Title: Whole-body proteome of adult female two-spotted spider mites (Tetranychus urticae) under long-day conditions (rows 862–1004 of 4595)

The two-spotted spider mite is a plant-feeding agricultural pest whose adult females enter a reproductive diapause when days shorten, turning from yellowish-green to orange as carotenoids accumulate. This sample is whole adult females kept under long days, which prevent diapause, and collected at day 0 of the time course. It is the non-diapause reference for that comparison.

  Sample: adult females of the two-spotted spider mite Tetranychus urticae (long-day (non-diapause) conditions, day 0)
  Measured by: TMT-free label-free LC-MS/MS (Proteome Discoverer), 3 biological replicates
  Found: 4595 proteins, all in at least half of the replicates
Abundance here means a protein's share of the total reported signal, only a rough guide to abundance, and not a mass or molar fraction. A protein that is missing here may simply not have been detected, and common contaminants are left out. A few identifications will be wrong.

{"Rank": 862, "Id": "tetur36g00330", "Protein": "length:205 (n/a) (NADH dehydrogenase)", "Abundance (ppm)": 230}
{"Rank": 863, "Id": "tetur14g01790", "Protein": "length:2887 (n/a) (hyperplastic discs protein)", "Abundance (ppm)": 230}
{"Rank": 864, "Id": "tetur12g01560", "Protein": "length:86 (GRSP11) (Glycine-rich secreted protein) (GYGSP1) (Secreted protein with GYG repeats) (n/a) (Hypothetical protein)", "Abundance (ppm)": 230}
{"Rank": 865, "Id": "tetur14g01380", "Protein": "length:968 (n/a) (Hypothetical protein)", "Abundance (ppm)": 230}
{"Rank": 866, "Id": "tetur11g04260", "Protein": "length:536 (n/a) (conserved hypothetical protein)", "Abundance (ppm)": 230}
{"Rank": 867, "Id": "tetur29g01060", "Protein": "length:399 (n/a) (Hypothetical protein)", "Abundance (ppm)": 230}
{"Rank": 868, "Id": "tetur21g01870", "Protein": "length:212 (n/a) (ACYPI005467)", "Abundance (ppm)": 230}
{"Rank": 869, "Id": "tetur13g04170", "Protein": "length:486 (n/a) (GE26306)", "Abundance (ppm)": 220}
{"Rank": 870, "Id": "tetur24g01180", "Protein": "length:959 (n/a) (unnamed protein product)", "Abundance (ppm)": 220}
{"Rank": 871, "Id": "tetur03g08800", "Protein": "length:156 (SSPB2) (Small secreted protein, family B) (SSPB2) (Small secreted protein, family B) (n/a) (Hypothetical protein)", "Abundance (ppm)": 220}
{"Rank": 872, "Id": "tetur34g01040", "Protein": "length:454 (n/a) (ribosome biogenesis protein WDR12)", "Abundance (ppm)": 220}
{"Rank": 873, "Id": "tetur16g02380", "Protein": "length:463 (CCEinc-09) (Carboxyl/cholinesterase, incomplete)", "Abundance (ppm)": 220}
{"Rank": 874, "Id": "tetur04g01280", "Protein": "length:234 (IPPI) (Isopentenyl diphosphate isomerase)", "Abundance (ppm)": 220}
{"Rank": 875, "Id": "tetur13g01460", "Protein": "length:379 (n/a) (isocitrate dehydrogenase)", "Abundance (ppm)": 220}
{"Rank": 876, "Id": "tetur04g03880", "Protein": "length:292 (HAGH) (hydroxyacylglutathione hydrolase) (n/a) (hydroxyacylglutathione hydrolase)", "Abundance (ppm)": 220}
{"Rank": 877, "Id": "tetur01g10610", "Protein": "length:272 (n/a) (phosphatidylinositol transfer protein alpha isoform)", "Abundance (ppm)": 220}
{"Rank": 878, "Id": "tetur20g01290", "Protein": "length:1150 (n/a) (Hypothetical protein)", "Abundance (ppm)": 220}
{"Rank": 879, "Id": "tetur15g02050", "Protein": "length:143 (n/a) (ribosomal protein S10)", "Abundance (ppm)": 220}
{"Rank": 880, "Id": "tetur27g02460", "Protein": "length:563 (n/a) (signal recognition particle 68 kDa protein)", "Abundance (ppm)": 220}
{"Rank": 881, "Id": "tetur05g05250", "Protein": "length:228 (TuGSTm08) (Glutathione S-transferase, class mu)", "Abundance (ppm)": 220}
{"Rank": 882, "Id": "tetur21g01050", "Protein": "length:567 (n/a) (PREDICTED: similar to methylcrotonoyl-Coenzyme A carboxylase 2)", "Abundance (ppm)": 220}
{"Rank": 883, "Id": "tetur08g03140", "Protein": "length:285 (n/a) (tropomyosin)", "Abundance (ppm)": 220}
{"Rank": 884, "Id": "tetur06g04690", "Protein": "length:771 (n/a) (ATP-dependent metalloprotease FtsH)", "Abundance (ppm)": 220}
{"Rank": 885, "Id": "tetur03g09500", "Protein": "length:341 (n/a) (Hypothetical protein)", "Abundance (ppm)": 220}
{"Rank": 886, "Id": "tetur11g04500", "Protein": "length:187 (n/a) (glycine cleavage system protein H)", "Abundance (ppm)": 220}
{"Rank": 887, "Id": "tetur04g03950", "Protein": "length:1546 (n/a) (PREDICTED: hypothetical protein)", "Abundance (ppm)": 220}
{"Rank": 888, "Id": "tetur39g00720", "Protein": "length:1730 (Vg6) (Vitellogenin 6)", "Abundance (ppm)": 220}
{"Rank": 889, "Id": "tetur23g00710", "Protein": "length:386 (n/a) (cystathionine gamma-lyase)", "Abundance (ppm)": 220}
{"Rank": 890, "Id": "tetur06g00860", "Protein": "length:395 (BIN1) (Amphiphysin, Bridging integrator 1) (BIN1) (Amphiphysin,Bridging integrator 1) (n/a) (amphiphysin)", "Abundance (ppm)": 220}
{"Rank": 891, "Id": "tetur36g01080", "Protein": "length:168 (n/a) (conserved hypothetical protein)", "Abundance (ppm)": 220}
{"Rank": 892, "Id": "tetur05g06150", "Protein": "length:199 (n/a) (ras-related protein Rab-3C)", "Abundance (ppm)": 220}
{"Rank": 893, "Id": "tetur19g00870", "Protein": "length:373 (n/a) (PREDICTED: similar to cellular senescence inhibited gene protein)", "Abundance (ppm)": 220}
{"Rank": 894, "Id": "tetur01g13270", "Protein": "length:105 (SSPA4) (Small Secreted Protein, family A) (n/a) (Hypothetical protein)", "Abundance (ppm)": 220}
{"Rank": 895, "Id": "tetur07g06060", "Protein": "length:432 (n/a) (hydrolase/acyltransferase, putative)", "Abundance (ppm)": 220}
{"Rank": 896, "Id": "tetur35g01340", "Protein": "length:517 (n/a) (Ran GTPase activating protein 1)", "Abundance (ppm)": 220}
{"Rank": 897, "Id": "tetur32g01350", "Protein": "length:371 (n/a) (actin-related protein 2/3 complex subunit 1A)", "Abundance (ppm)": 220}
{"Rank": 898, "Id": "tetur05g05210", "Protein": "length:226 (TuGSTm05) (Glutathione S-transferase, class mu)", "Abundance (ppm)": 210}
{"Rank": 899, "Id": "tetur03g07490", "Protein": "length:1484 (TuABCC-08) (ABC-transporter, class C)", "Abundance (ppm)": 210}
{"Rank": 900, "Id": "tetur03g01700", "Protein": "length:201 (n/a) (Rho GDP dissociation inhibitor)", "Abundance (ppm)": 210}
{"Rank": 901, "Id": "tetur21g00390", "Protein": "length:891 (n/a) (eukaryotic translation initiation factor 5B)", "Abundance (ppm)": 210}
{"Rank": 902, "Id": "tetur29g01230", "Protein": "length:522 (SacC2) (Levanase, Beta-D-fructofuranosidase, secreted) (n/a) (levanase)", "Abundance (ppm)": 210}
{"Rank": 903, "Id": "tetur25g01710", "Protein": "length:247 (n/a) (thiopurine S-methyltransferase)", "Abundance (ppm)": 210}
{"Rank": 904, "Id": "tetur30g02280", "Protein": "length:245 (n/a) (short-chain dehydrogenase/reductase SDR)", "Abundance (ppm)": 210}
{"Rank": 905, "Id": "tetur14g02500", "Protein": "length:362 (n/a) (Hypothetical protein)", "Abundance (ppm)": 210}
{"Rank": 906, "Id": "tetur02g01730", "Protein": "length:291 (n/a) (PREDICTED: similar to lipid storage droplet protein 5)", "Abundance (ppm)": 210}
{"Rank": 907, "Id": "tetur02g01270", "Protein": "length:246 (n/a) (short-chain dehydrogenase/reductase SDR)", "Abundance (ppm)": 210}
{"Rank": 908, "Id": "tetur04g00240", "Protein": "length:217 (n/a) (Eukaryotic translation initiation factor 3 subunit K)", "Abundance (ppm)": 210}
{"Rank": 909, "Id": "tetur07g03850", "Protein": "length:381 (n/a) (choline/ethanolamine kinase)", "Abundance (ppm)": 210}
{"Rank": 910, "Id": "tetur13g02040", "Protein": "length:210 (n/a) (peptidyl-prolyl cis-trans isomerase B)", "Abundance (ppm)": 210}
{"Rank": 911, "Id": "tetur01g02870", "Protein": "length:213 (n/a) (UMP-CMP kinase)", "Abundance (ppm)": 210}
{"Rank": 912, "Id": "tetur13g02630", "Protein": "length:1539 (PDCD11) (rRNA biogenesis protein RRP5, NF-kappa-B-binding protein) (n/a) (rRNA biogenesis protein RRP5)", "Abundance (ppm)": 210}
{"Rank": 913, "Id": "tetur26g02480", "Protein": "length:383 (n/a) (alcohol dehydrogenase class 3)", "Abundance (ppm)": 210}
{"Rank": 914, "Id": "tetur02g01990", "Protein": "length:646 (n/a) (nucleolar GTP-binding protein 1)", "Abundance (ppm)": 210}
{"Rank": 915, "Id": "tetur17g01580", "Protein": "length:486 (n/a) (COP9 signalosome complex subunit 1)", "Abundance (ppm)": 210}
{"Rank": 916, "Id": "tetur26g01580", "Protein": "length:796 (n/a) (nuclear cap-binding protein subunit 1)", "Abundance (ppm)": 210}
{"Rank": 917, "Id": "tetur01g11950", "Protein": "length:1175 (n/a) (PREDICTED: kinesin family member 13B)", "Abundance (ppm)": 210}
{"Rank": 918, "Id": "tetur10g04940", "Protein": "length:602 (n/a) (39S ribosomal protein L38, mitochondrial precursor)", "Abundance (ppm)": 210}
{"Rank": 919, "Id": "tetur07g04500", "Protein": "length:532 (Rpd3) (Rpd3, histone deacetylase 1) (n/a) (histone deacetylase 1)", "Abundance (ppm)": 210}
{"Rank": 920, "Id": "tetur20g02910", "Protein": "length:958 (AGO-1A) (ortholog of Argonaute-1 (Drosophila melanogaster)) (AGO-1A) (translation initiation factor) (AGO-1A) (ortholog of Dm Argonaute-1)", "Abundance (ppm)": 210}
{"Rank": 921, "Id": "tetur03g09410", "Protein": "length:227 (n/a) (probable methylthioribulose-1-phosphate dehydratase)", "Abundance (ppm)": 210}
{"Rank": 922, "Id": "tetur03g04950", "Protein": "length:341 (n/a) (PREDICTED: similar to arsenical pump-driving atpase)", "Abundance (ppm)": 210}
{"Rank": 923, "Id": "tetur21g02490", "Protein": "length:312 (n/a) (methylenetetrahydrofolate dehydrogenase)", "Abundance (ppm)": 210}
{"Rank": 924, "Id": "tetur02g14090", "Protein": "length:537 (n/a) (Hypothetical protein)", "Abundance (ppm)": 210}
{"Rank": 925, "Id": "tetur18g02380", "Protein": "length:868 (n/a) (ataxin-2)", "Abundance (ppm)": 210}
{"Rank": 926, "Id": "tetur32g00960", "Protein": "length:221 (n/a) (Hypothetical protein)", "Abundance (ppm)": 210}
{"Rank": 927, "Id": "tetur17g03570", "Protein": "length:377 (n/a) (innexin, putative)", "Abundance (ppm)": 210}
{"Rank": 928, "Id": "tetur10g00090", "Protein": "length:301 (GRSP17) (Glycine-rich secreted protein) (n/a) (Hypothetical protein)", "Abundance (ppm)": 210}
{"Rank": 929, "Id": "tetur14g01740", "Protein": "length:92 (n/a) (Dynein light chain 1, cytoplasmic)", "Abundance (ppm)": 210}
{"Rank": 930, "Id": "tetur12g03250", "Protein": "length:3223 (n/a) (neurobeachin) (n/a) (neurobeachin)", "Abundance (ppm)": 210}
{"Rank": 931, "Id": "tetur04g05120", "Protein": "length:326 (n/a) (unnamed protein product)", "Abundance (ppm)": 210}
{"Rank": 932, "Id": "tetur09g02070", "Protein": "length:875 (n/a) (unnamed protein product)", "Abundance (ppm)": 210}
{"Rank": 933, "Id": "tetur08g03350", "Protein": "length:193 (n/a) (PREDICTED: similar to ENSANGP00000022131)", "Abundance (ppm)": 210}
{"Rank": 934, "Id": "tetur07g05990", "Protein": "length:367 (n/a) (trans-2-enoyl-CoA reductase, mitochondrial precursor)", "Abundance (ppm)": 210}
{"Rank": 935, "Id": "tetur18g01650", "Protein": "length:364 (n/a) (protein DDI1 homolog 2)", "Abundance (ppm)": 210}
{"Rank": 936, "Id": "tetur09g02080", "Protein": "length:498 (n/a) (unnamed protein product)", "Abundance (ppm)": 210}
{"Rank": 937, "Id": "tetur06g05400", "Protein": "length:294 (SNAP-alpha) (alpha-soluble NSF attachment protein) (n/a) (unnamed protein product)", "Abundance (ppm)": 200}
{"Rank": 938, "Id": "tetur28g01720", "Protein": "length:258 (n/a) (short-chain dehydrogenase/reductase SDR)", "Abundance (ppm)": 200}
{"Rank": 939, "Id": "tetur01g12660", "Protein": "length:1178 (n/a) (peroxisomal multifunctional enzyme type 2)", "Abundance (ppm)": 200}
{"Rank": 940, "Id": "tetur04g01040", "Protein": "length:310 (n/a) (3')", "Abundance (ppm)": 200}
{"Rank": 941, "Id": "tetur05g05300", "Protein": "length:226 (TuGSTm12) (Glutathione S-transferase, class mu)", "Abundance (ppm)": 200}
{"Rank": 942, "Id": "tetur18g02430", "Protein": "length:249 (CPR 13) (cuticle protein)", "Abundance (ppm)": 200}
{"Rank": 943, "Id": "tetur08g06530", "Protein": "length:108 (n/a) (60S ribosomal protein L36)", "Abundance (ppm)": 200}
{"Rank": 944, "Id": "tetur04g06060", "Protein": "length:360 (n/a) (stage III sporulation protein AH)", "Abundance (ppm)": 200}
{"Rank": 945, "Id": "tetur22g00460", "Protein": "length:438 (n/a) (Glycosyltransferase, MGT)", "Abundance (ppm)": 200}
{"Rank": 946, "Id": "tetur06g03940", "Protein": "length:373 (n/a) (arg methyltransferase)", "Abundance (ppm)": 200}
{"Rank": 947, "Id": "tetur11g04300", "Protein": "length:114 (n/a) (PREDICTED: similar to isolog of yeast sui1 and rice gos2", "Abundance (ppm)": 200}
{"Rank": 948, "Id": "tetur16g00660", "Protein": "length:320 (n/a) (dpy-30 homolog)", "Abundance (ppm)": 200}
{"Rank": 949, "Id": "tetur05g08180", "Protein": "length:515 (Stam) (signal transducing adaptor molecule) (n/a) (signal transducing adaptor molecule)", "Abundance (ppm)": 200}
{"Rank": 950, "Id": "tetur26g02340", "Protein": "length:342 (n/a) (unnamed protein product)", "Abundance (ppm)": 200}
{"Rank": 951, "Id": "tetur30g00460", "Protein": "length:1537 (n/a) (RecName: Full)", "Abundance (ppm)": 200}
{"Rank": 952, "Id": "tetur03g05940", "Protein": "length:644 (n/a) (PREDICTED: similar to CG31028 CG31028-PB)", "Abundance (ppm)": 200}
{"Rank": 953, "Id": "tetur10g04110", "Protein": "length:485 (n/a) (alanine aminotransferase)", "Abundance (ppm)": 200}
{"Rank": 954, "Id": "tetur01g07290", "Protein": "length:832 (n/a) (ribonucleoside-diphosphate reductase large subunit)", "Abundance (ppm)": 200}
{"Rank": 955, "Id": "tetur11g00500", "Protein": "length:189 (n/a) (1,2-dihydroxy-3-keto-5-methylthiopentene dioxygenase)", "Abundance (ppm)": 200}
{"Rank": 956, "Id": "tetur04g07780", "Protein": "length:438 (n/a) (Glycosyltransferase, MGT)", "Abundance (ppm)": 200}
{"Rank": 957, "Id": "tetur04g07960", "Protein": "length:57 (n/a) (40S ribosomal protein S29)", "Abundance (ppm)": 200}
{"Rank": 958, "Id": "tetur01g08350", "Protein": "length:780 (n/a) (otoferlin)", "Abundance (ppm)": 200}
{"Rank": 959, "Id": "tetur03g03220", "Protein": "length:281 (n/a) (coatomer subunit delta)", "Abundance (ppm)": 200}
{"Rank": 960, "Id": "tetur17g00940", "Protein": "length:785 (cul) (cullin (aka lin19-like): similar to SCF complex protein cul-1) (n/a) (PREDICTED: similar to SCF complex protein cul-1)", "Abundance (ppm)": 200}
{"Rank": 961, "Id": "tetur23g01110", "Protein": "length:517 (n/a) (UDP-N-acetylglucosamine pyrophosphorylase)", "Abundance (ppm)": 200}
{"Rank": 962, "Id": "tetur12g03960", "Protein": "length:1216 (n/a) (Picalm protein)", "Abundance (ppm)": 200}
{"Rank": 963, "Id": "tetur17g02060", "Protein": "length:259 (n/a) (secreted salivary gland peptide, putative)", "Abundance (ppm)": 200}
{"Rank": 964, "Id": "tetur07g02490", "Protein": "length:245 (DCXR) (Dicarnonyl/L-xylulose reductase) (DCXR) (D-xylulose reductase) (n/a) (Hypothetical protein)", "Abundance (ppm)": 200}
{"Rank": 965, "Id": "tetur06g01420", "Protein": "length:742 (BOP1) (Ribosome biogenesis protein BOP1) (n/a) (unnamed protein product)", "Abundance (ppm)": 200}
{"Rank": 966, "Id": "tetur19g00170", "Protein": "length:267 (n/a) (26S proteasome non-ATPase regulatory subunit 8)", "Abundance (ppm)": 200}
{"Rank": 967, "Id": "tetur13g00580", "Protein": "length:953 (n/a) (Nup133)", "Abundance (ppm)": 200}
{"Rank": 968, "Id": "tetur04g07560", "Protein": "length:329 (n/a) (serine/threonine-protein phosphatase 2B catalytic subunit beta isoform)", "Abundance (ppm)": 200}
{"Rank": 969, "Id": "tetur27g01510", "Protein": "length:615 (n/a) (hypothetical protein)", "Abundance (ppm)": 200}
{"Rank": 970, "Id": "tetur08g00700", "Protein": "length:678 (n/a) (cortactin)", "Abundance (ppm)": 200}
{"Rank": 971, "Id": "tetur11g03290", "Protein": "length:168 (n/a) (ATP synthase subunit delta, mitochondrial precursor)", "Abundance (ppm)": 200}
{"Rank": 972, "Id": "tetur01g03030", "Protein": "length:661 (n/a) (methionyl-tRNA synthetase)", "Abundance (ppm)": 200}
{"Rank": 973, "Id": "tetur35g00220", "Protein": "length:892 (n/a) (conserved hypothetical protein)", "Abundance (ppm)": 190}
{"Rank": 974, "Id": "tetur37g00670", "Protein": "length:128 (n/a) (40S ribosomal protein S20)", "Abundance (ppm)": 190}
{"Rank": 975, "Id": "tetur14g00840", "Protein": "length:1083 (NRD1) (Nardilysin (N-arginine dibasic convertase)) (NRD1) (Nardilysin (N-arginine dibasic convertase), precursor) (n/a) (PREDICTED: nardilysin)", "Abundance (ppm)": 190}
{"Rank": 976, "Id": "tetur04g03470", "Protein": "length:336 (n/a) (Hypothetical protein)", "Abundance (ppm)": 190}
{"Rank": 977, "Id": "tetur11g03550", "Protein": "length:134 (n/a) (thioredoxin)", "Abundance (ppm)": 190}
{"Rank": 978, "Id": "tetur20g01390", "Protein": "length:363 (n/a) (Hypothetical protein)", "Abundance (ppm)": 190}
{"Rank": 979, "Id": "tetur02g11680", "Protein": "length:154 (n/a) (muscular protein 20)", "Abundance (ppm)": 190}
{"Rank": 980, "Id": "tetur32g00240", "Protein": "length:900 (n/a) (unnamed protein product)", "Abundance (ppm)": 190}
{"Rank": 981, "Id": "tetur35g00460", "Protein": "length:220 (n/a) (conserved hypothetical protein)", "Abundance (ppm)": 190}
{"Rank": 982, "Id": "tetur23g01140", "Protein": "length:189 (n/a) (unknown larval protein)", "Abundance (ppm)": 190}
{"Rank": 983, "Id": "tetur05g05750", "Protein": "length:541 (n/a) (conserved hypothetical protein)", "Abundance (ppm)": 190}
{"Rank": 984, "Id": "tetur09g04280", "Protein": "length:414 (n/a) (conserved hypothetical protein)", "Abundance (ppm)": 190}
{"Rank": 985, "Id": "tetur11g02530", "Protein": "length:350 (n/a) (GDP-L-fucose synthetase)", "Abundance (ppm)": 190}
{"Rank": 986, "Id": "tetur24g01920", "Protein": "length:764 (n/a) (alpha-aminoadipic semialdehyde synthase, mitochondrial precursor)", "Abundance (ppm)": 190}
{"Rank": 987, "Id": "tetur11g04230", "Protein": "length:361 (n/a) (unnamed protein product)", "Abundance (ppm)": 190}
{"Rank": 988, "Id": "tetur21g00770", "Protein": "length:146 (n/a) (conserved hypothetical protein)", "Abundance (ppm)": 190}
{"Rank": 989, "Id": "tetur13g01740", "Protein": "length:95 (n/a) (Heterogeneous nuclear ribonucleoprotein U-like protein 1)", "Abundance (ppm)": 190}
{"Rank": 990, "Id": "tetur36g01260", "Protein": "length:395 (n/a) (choline/ethanolamine kinase)", "Abundance (ppm)": 190}
{"Rank": 991, "Id": "tetur20g00820", "Protein": "length:352 (n/a) (alpha-2-macroglobulin receptor-associated protein)", "Abundance (ppm)": 190}
{"Rank": 992, "Id": "tetur05g05220", "Protein": "length:226 (TuGSTm06) (Glutathione S-transferase, class mu)", "Abundance (ppm)": 190}
{"Rank": 993, "Id": "tetur07g02860", "Protein": "length:337 (n/a) (trans-1,2-dihydrobenzene-1,2-diol dehydrogenase)", "Abundance (ppm)": 190}
{"Rank": 994, "Id": "tetur04g00810", "Protein": "length:194 (RPS7) (ribosomal protein S7) (n/a) (ribosomal protein S7)", "Abundance (ppm)": 190}
{"Rank": 995, "Id": "tetur36g00460", "Protein": "length:269 (n/a) (glucosamine-6-phosphate isomerase)", "Abundance (ppm)": 190}
{"Rank": 996, "Id": "tetur02g04600", "Protein": "length:419 (n/a) (NADH dehydrogenase)", "Abundance (ppm)": 190}
{"Rank": 997, "Id": "tetur05g07070", "Protein": "length:194 (n/a) (lipoprotein Blc)", "Abundance (ppm)": 190}
{"Rank": 998, "Id": "tetur02g05950", "Protein": "length:535 (ALDH5A) (Succinic semialdehyde dehydrogenase, mtochondrial isoform) (n/a) (succinic semialdehyde dehydrogenase)", "Abundance (ppm)": 190}
{"Rank": 999, "Id": "tetur16g03060", "Protein": "length:596 (n/a) (phenylalanyl-tRNA synthetase beta chain)", "Abundance (ppm)": 190}
{"Rank": 1000, "Id": "tetur01g00940", "Protein": "length:255 (n/a) (Hypothetical protein)", "Abundance (ppm)": 190}
{"Rank": 1001, "Id": "tetur05g09070", "Protein": "length:1200 (n/a) (dentin sialophosphoprotein)", "Abundance (ppm)": 190}
{"Rank": 1002, "Id": "tetur07g01590", "Protein": "length:163 (SKP1) (S-phase kinase-associated protein 1) (n/a) (S-phase kinase-associated protein 1)", "Abundance (ppm)": 190}
{"Rank": 1003, "Id": "tetur09g01300", "Protein": "length:2712 (n/a) (PREDICTED: similar to Pre-mRNA processing splicing factor 8)", "Abundance (ppm)": 190}
{"Rank": 1004, "Id": "tetur06g01890", "Protein": "length:485 (n/a) (regulator of chromosome condensation)", "Abundance (ppm)": 190}